## Rattus norvegicus LOC108352348, Glyceraldehyde-3-phosphate dehydrogenase

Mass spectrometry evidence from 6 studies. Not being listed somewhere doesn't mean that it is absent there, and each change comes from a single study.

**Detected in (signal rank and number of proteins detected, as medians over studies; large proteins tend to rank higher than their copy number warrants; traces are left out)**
• PC12 cells [#1 of 3900 (1 study)]
• INS-1E cells [#36 of 10000 (1 study)]
• heart [#2000 of 4400 (3 studies, 450 to 2100)]
• cerebral cortex [#2200 of 3900 (1 study)]

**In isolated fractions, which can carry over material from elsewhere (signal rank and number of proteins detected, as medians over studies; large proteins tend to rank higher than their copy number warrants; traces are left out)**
• INS-1E cells, cytoplasm [#18 of 6800 (1 study)]
• INS-1E cells, nucleus [#2000 of 9300 (1 study)]

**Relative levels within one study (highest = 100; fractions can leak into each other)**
• fractions of INS-1E cells: cytoplasm 100, whole 18, membranes 1, nucleus 1

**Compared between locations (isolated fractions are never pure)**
• cytoplasm vs total lysate — Rattus norvegicus INS-1E cells — 4× higher (n=3)
• membrane fraction vs total lysate — Rattus norvegicus INS-1E cells — 40× lower (n=3)
• nucleus vs total lysate — Rattus norvegicus INS-1E cells — 48× lower (n=3)